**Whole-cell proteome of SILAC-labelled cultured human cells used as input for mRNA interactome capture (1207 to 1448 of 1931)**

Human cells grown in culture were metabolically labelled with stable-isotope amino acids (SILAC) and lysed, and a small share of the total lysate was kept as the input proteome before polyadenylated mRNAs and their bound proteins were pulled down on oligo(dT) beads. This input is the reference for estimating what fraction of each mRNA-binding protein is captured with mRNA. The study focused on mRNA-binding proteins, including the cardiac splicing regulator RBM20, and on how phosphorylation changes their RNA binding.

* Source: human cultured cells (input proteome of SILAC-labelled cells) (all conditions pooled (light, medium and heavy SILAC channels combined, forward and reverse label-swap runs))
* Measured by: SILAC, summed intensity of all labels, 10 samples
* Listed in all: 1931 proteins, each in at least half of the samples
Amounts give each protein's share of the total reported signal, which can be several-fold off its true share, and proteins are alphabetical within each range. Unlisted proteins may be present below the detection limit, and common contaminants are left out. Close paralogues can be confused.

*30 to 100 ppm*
* ABHD14B Putative protein-lysine deacylase ABHD14B
* ACADSB Short/branched chain specific acyl-CoA dehydrogenase, mitochondrial
* ACSL3 Fatty acid CoA ligase Acsl3
* ACTR1B Beta-centractin
* AFG3L2 Mitochondrial inner membrane m-AAA protease component AFG3L2
* AHNAK Neuroblast differentiation-associated protein AHNAK
* AKR7A2 Aflatoxin B1 aldehyde reductase member 2
* ATXN2L Ataxin-2-like protein
* BAG6 Large proline-rich protein BAG6
* BLVRA Biliverdin reductase A
* BZW1 eIF5-mimic protein 2
* CARM1 Histone-arginine methyltransferase CARM1
* CBR3 Carbonyl reductase [NADPH] 3
* CEBPZ CCAAT/enhancer-binding protein zeta
* CHCHD2/CHCHD2P9 Coiled-coil-helix-coiled-coil-helix domain-containing protein 2
* CIAPIN1 Anamorsin
* CMPK1 UMP-CMP kinase
* CNP 2',3'-cyclic-nucleotide 3'-phosphodiesterase
* COX5B Cytochrome c oxidase subunit 5B, mitochondrial
* CSNK2A2 Casein kinase II subunit alpha'
* CSTF1 Cleavage stimulation factor subunit 1
* CTBP2 C-terminal-binding protein 2
* CTNNB1 Catenin beta-1
* CTNNBL1 Beta-catenin-like protein 1
* CTNND1 Catenin delta-1
* CUL4B Cullin-4B
* CUTA Protein CutA
* DAP3 Small ribosomal subunit protein mS29
* DDX50 ATP-dependent RNA helicase DDX50
* DNAJA2 DnaJ homolog subfamily A member 2
* DNAJB11 DnaJ homolog subfamily B member 11
* DNAJC9 DnaJ homolog subfamily C member 9
* DNM1L Dynamin-1-like protein
* DPY30 Protein dpy-30 homolog
* DSG2 Desmoglein-2
* EBP 3-beta-hydroxysteroid-Delta(8),Delta(7)-isomerase
* EPHX1 Epoxide hydrolase 1
* EXOSC10 Exosome complex component 10
* FAM136A Protein FAM136A
* FAM162A Protein FAM162A
* FIP1L1 Pre-mRNA 3'-end-processing factor FIP1
* FKBP10 Peptidyl-prolyl cis-trans isomerase FKBP10
* FKBP2 Peptidyl-prolyl cis-trans isomerase FKBP2
* FKBP8 Peptidyl-prolyl cis-trans isomerase FKBP8
* GGCT Gamma-glutamylcyclotransferase
* GHITM Growth hormone-inducible transmembrane protein
* GLRX5 Glutaredoxin-related protein 5, mitochondrial
* GNG12 Guanine nucleotide-binding protein G(I)/G(S)/G(O) subunit gamma-12
* GORASP2 Golgi reassembly-stacking protein 2
* GRB2 Growth factor receptor-bound protein 2
* GSS Glutathione synthetase
* GSTM2 Glutathione S-transferase Mu 2
* H0YC42 Tumor protein D52
* HDAC2 Histone deacetylase 2
* HMOX2 Heme oxygenase 2
* HYPK Huntingtin-interacting protein K
* IK Protein Red
* ITPA Inosine triphosphate pyrophosphatase
* JUP Junction plakoglobin
* LIN7C/LIN7A Protein lin-7 homolog C
* LRRFIP1 Leucine-rich repeat flightless-interacting protein 1
* LSM12 Protein LSM12
* LSM4 U6 snRNA-associated Sm-like protein LSm4
* LYAR Cell growth-regulating nucleolar protein
* LYRM7 Complex III assembly factor LYRM7
* MAT2B Methionine adenosyltransferase 2 subunit beta
* MBNL1 Muscleblind-like protein 1
* MPST 3-mercaptopyruvate sulfurtransferase
* MRE11 Double-strand break repair protein MRE11
* MRPL11 Large ribosomal subunit protein uL11m
* MRPL15 Large ribosomal subunit protein uL15m
* MRPL4 Large ribosomal subunit protein uL4m
* MRPL44 Large ribosomal subunit protein mL44
* MRPS17 Small ribosomal subunit protein uS17m
* MRPS21 Small ribosomal subunit protein bS21m
* MRPS23 Small ribosomal subunit protein mS23
* MRPS25 Small ribosomal subunit protein mS25
* MRPS31 Small ribosomal subunit protein mS31
* MRPS7 Small ribosomal subunit protein uS7m
* MRPS9 Small ribosomal subunit protein uS9m
* MSH6 DNA mismatch repair protein Msh6
* MSI2 RNA-binding protein Musashi homolog 2
* MTDH Protein LYRIC
* NAMPT Nicotinamide phosphoribosyltransferase
* NAPA Alpha-soluble NSF attachment protein
* NDUFA4 Cytochrome c oxidase subunit NDUFA4
* NDUFA6 NADH dehydrogenase [ubiquinone] 1 alpha subcomplex subunit 6
* NDUFAF4 NADH dehydrogenase [ubiquinone] 1 alpha subcomplex assembly factor 4
* NDUFS7 NADH dehydrogenase [ubiquinone] iron-sulfur protein 7, mitochondrial
* NDUFV2 NADH dehydrogenase [ubiquinone] flavoprotein 2, mitochondrial
* NENF Neudesin
* NOL11 Nucleolar protein 11
* NOP14 Nucleolar protein 14
* NSA2 Ribosome biogenesis protein NSA2 homolog
* NT5DC1 5'-nucleotidase domain-containing protein 1
* NUP43 Nucleoporin Nup43
* OGDH 2-oxoglutarate dehydrogenase complex component E1
* PAK2 Serine/threonine-protein kinase PAK 2
* PCBD1 Pterin-4-alpha-carbinolamine dehydratase
* PCNP PEST proteolytic signal-containing nuclear protein
* PCYOX1 Prenylcysteine oxidase 1
* PDCD6 Programmed cell death protein 6
* PELP1 Proline-, glutamic acid- and leucine-rich protein 1
* PFDN5 Prefoldin subunit 5
* PGM3 Phosphoacetylglucosamine mutase
* PHF5A PHD finger-like domain-containing protein 5A
* PHPT1 14 kDa phosphohistidine phosphatase
* POLR1C DNA-directed RNA polymerases I and III subunit RPAC1
* PPAN Suppressor of SWI4 1 homolog
* PPID Peptidyl-prolyl cis-trans isomerase D
* PPP2R2A Serine/threonine-protein phosphatase 2A 55 kDa regulatory subunit B alpha isoform
* PRPF31 U4/U6 small nuclear ribonucleoprotein Prp31
* PRPS2 Ribose-phosphate pyrophosphokinase 2
* PSME2 Proteasome activator complex subunit 2
* RAB13 Ras-related protein Rab-13
* RAB14 Ras-related protein Rab-14
* RAB21 Ras-related protein Rab-21
* RALA/RALB Ras-related protein Ral-A
* RBM12 RNA-binding protein 12
* RBX1 E3 ubiquitin-protein ligase RBX1
* RPRD1B Regulation of nuclear pre-mRNA domain-containing protein 1B
* RRBP1 Ribosome-binding protein 1
* RRM1 Ribonucleoside-diphosphate reductase large subunit
* RRP1 Ribosomal RNA processing protein 1 homolog A
* RRP15 RRP15-like protein
* RRS1 Ribosome biogenesis regulatory protein homolog
* SACM1L Phosphatidylinositol-3-phosphatase SAC1
* SBDS Ribosome maturation protein SBDS
* SCO1 Protein SCO1 homolog, mitochondrial
* SCPEP1 Retinoid-inducible serine carboxypeptidase
* SDF2L1 Stromal cell-derived factor 2-like protein 1
* SEC31A Protein transport protein Sec31A
* SEPHS1 Selenide, water dikinase 1
* SEPTIN9 Septin-9
* SERPINB6 Serpin B6
* SH3GL1 Endophilin-A2
* SLC25A4 ADP/ATP translocase 1
* SMNDC1 Survival of motor neuron-related-splicing factor 30
* SRPK1/SRPK3/SRPK2 SRSF protein kinase 1
* SRSF4 Serine/arginine-rich splicing factor 4
* SSR1 Translocon-associated protein subunit alpha
* STK26/STK25 Serine/threonine-protein kinase 26
* SURF4 Surfeit locus protein 4
* TBCB Tubulin-folding cofactor B
* TBL3 Transducin beta-like protein 3
* TIMM9 Mitochondrial import inner membrane translocase subunit Tim9
* TMED7 Transmembrane emp24 domain-containing protein 7
* TMSB4X Thymosin beta-4
* TOMM20 Mitochondrial import receptor subunit TOM20 homolog
* TOP2B DNA topoisomerase 2-beta
* TPM4 Tropomyosin alpha-4 chain
* TPP1 Tripeptidyl-peptidase 1
* TWF2 Twinfilin-2
* TXNRD1 Thioredoxin reductase 1, cytoplasmic
* UBE2K Ubiquitin-conjugating enzyme E2 K
* UBE2V1 Ubiquitin-conjugating enzyme E2 variant 1
* UBXN1 UBX domain-containing protein 1
* UFM1 Ubiquitin-fold modifier 1
* UMPS Uridine 5'-monophosphate synthase
* USP7 Ubiquitin carboxyl-terminal hydrolase 7
* UTP14A U3 small nucleolar RNA-associated protein 14 homolog A
* UTP15 U3 small nucleolar RNA-associated protein 15 homolog
* VPS26A Vacuolar protein sorting-associated protein 26A
* VPS29 Vacuolar protein sorting-associated protein 29
* VRK1 Serine/threonine-protein kinase VRK1
* WDR18 WD repeat-containing protein 18
* WDR3 WD repeat-containing protein 3
* WDR82 WD repeat-containing protein 82
* XPO5 Exportin-5
* YBX3 Y-box-binding protein 3
* ZC3H15 Zinc finger CCCH domain-containing protein 15
* ZMPSTE24 CAAX prenyl protease 1 homolog

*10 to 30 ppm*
* AATF Protein AATF
* ACAA2 3-ketoacyl-CoA thiolase, mitochondrial
* ACBD3 Golgi resident protein GCP60
* ADISSP Adipose-secreted signaling protein
* ADK Adenosine kinase
* ADRM1 Proteasomal ubiquitin receptor ADRM1
* AIP AH receptor-interacting protein
* AK1 Adenylate kinase isoenzyme 1
* ALDH3A2 Aldehyde dehydrogenase family 3 member A2
* AP2M1 AP-2 complex subunit mu
* ARPC5 Actin-related protein 2/3 complex subunit 5
* ATP2B1/ATP2B4/ATP2B3/… Plasma membrane calcium-transporting ATPase 1
* ATP5MK ATP synthase F(0) complex subunit k, mitochondrial
* ATXN10 Ataxin-10
* CD81 CD81 antigen
* CLNS1A Methylosome subunit pICln
* CNDP2 Cytosolic non-specific dipeptidase
* COA3 Cytochrome c oxidase assembly factor 3 homolog, mitochondrial
* CRABP2 Cellular retinoic acid-binding protein 2
* CSTF3 Cleavage stimulation factor subunit 3
* DDX47 Probable ATP-dependent RNA helicase DDX47
* DDX54 ATP-dependent RNA helicase DDX54
* DNAJA3 DnaJ homolog subfamily A member 3, mitochondrial
* DNAJB1 DnaJ homolog subfamily B member 1
* DTYMK Thymidylate kinase
* DYNC1LI1 Cytoplasmic dynein 1 light intermediate chain 1
* EFHD2/EFHD1 EF-hand domain-containing protein D2
* FAM98A Protein FAM98A
* FIS1 Mitochondrial fission 1 protein
* FXR2 RNA-binding protein FXR2
* GFPT1 Glutamine--fructose-6-phosphate aminotransferase [isomerizing] 1
* GNPDA1 Glucosamine-6-phosphate deaminase 1
* GRWD1 Glutamate-rich WD repeat-containing protein 1
* GSPT2 Eukaryotic peptide chain release factor GTP-binding subunit ERF3B
* H1-4 Histone H1.4
* ITGB1 Integrin beta-1
* LAMP2 Lysosome-associated membrane glycoprotein 2
* LASP1 LIM and SH3 domain protein 1
* MRPL14 Large ribosomal subunit protein uL14m
* MRPL3 Large ribosomal subunit protein uL3m
* MRPL49 Large ribosomal subunit protein mL49
* NDUFAF3 NADH dehydrogenase [ubiquinone] 1 alpha subcomplex assembly factor 3
* NHLRC2 NHL repeat-containing protein 2
* NKRF NF-kappa-B-repressing factor
* NUCB1 Nucleobindin-1
* NUP133 Nuclear pore complex protein Nup133
* NUP210 Nuclear pore membrane glycoprotein 210
* PDXK Pyridoxal kinase
* PFKL ATP-dependent 6-phosphofructokinase, liver type
* PGP Glycerol-3-phosphate phosphatase
* PICALM Phosphatidylinositol-binding clathrin assembly protein
* PRXL2A Peroxiredoxin-like 2A
* PSPH Phosphoserine phosphatase
* PTPN1 Tyrosine-protein phosphatase non-receptor type 1
* PWP2 Periodic tryptophan protein 2 homolog
* RAB35 Ras-related protein Rab-35
* RANBP3 Ran-binding protein 3
* RRP9 U3 small nucleolar RNA-interacting protein 2
* SEC61A1 Protein transport protein Sec61 subunit alpha isoform 1
* SUMF2 Inactive C-alpha-formylglycine-generating enzyme 2
* TBCE Tubulin-specific chaperone E
* THOC3 THO complex subunit 3
* TIPRL TIP41-like protein
* TM9SF3 Transmembrane 9 superfamily member 3
* TMA7B/TMA7 Translation machinery-associated protein 7B
* TMEM43 Transmembrane protein 43
* TUBB4A Tubulin beta-4A chain
* UQCRH/UQCRHL Cytochrome b-c1 complex subunit 6, mitochondrial
* UQCRQ Cytochrome b-c1 complex subunit 8
* XPNPEP1 Xaa-Pro aminopeptidase 1